Title: cobB NAD-dependent protein deacylase in Bacteroides thetaiotaomicron [Q8A3H9]

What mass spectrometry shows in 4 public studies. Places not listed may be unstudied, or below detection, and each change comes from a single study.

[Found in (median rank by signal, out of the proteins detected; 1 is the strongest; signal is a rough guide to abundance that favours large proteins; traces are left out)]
cultured cells (Bacteroides thetaiotaomicron with Agathobacter rectalis); #630 of 2000 (1 study)
cultured cells; #830 of 1900 (4 studies, 680 to 950)

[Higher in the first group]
egg-white protein vs glucose as sole carbon source — Bacteroides thetaiotaomicron VPI-5482 cultures in minimal medium — 2.9× (n=3)
mucin vs glucose as sole carbon source — Bacteroides thetaiotaomicron VPI-5482 cultures in minimal medium — 2.8× (n=3)
soy protein vs glucose as sole carbon source — Bacteroides thetaiotaomicron VPI-5482 cultures in minimal medium — 2.4× (n=3)
co-culture with Agathobacter rectalis vs mono-culture — Bacteroides thetaiotaomicron grown anaerobically in mGAM medium — 1.6× (n=4)

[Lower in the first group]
rokA (glucokinase) deletion vs wild type — whole cells of Bacteroides thetaiotaomicron VPI-5482 — 1.6× (n=5)
rokA deletion in ppGpp0 background vs ppGpp0 alone — whole cells of Bacteroides thetaiotaomicron VPI-5482 — 1.8× (n=6)